I79_009559 (Eukaryotic translation initiation factor 2A), Cricetulus griseus

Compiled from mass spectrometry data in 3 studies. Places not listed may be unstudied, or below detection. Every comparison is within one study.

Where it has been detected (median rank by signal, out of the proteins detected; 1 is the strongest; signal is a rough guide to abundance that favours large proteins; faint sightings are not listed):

CHO cells	no. 290 of 1100 (1 study)
V79 cells	no. 1400 of 2200 (1 study)

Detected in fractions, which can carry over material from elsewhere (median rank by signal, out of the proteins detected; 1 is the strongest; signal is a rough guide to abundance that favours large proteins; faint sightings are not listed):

CHO cells, subcellular fractions pooled	no. 770 of 4600 (1 study)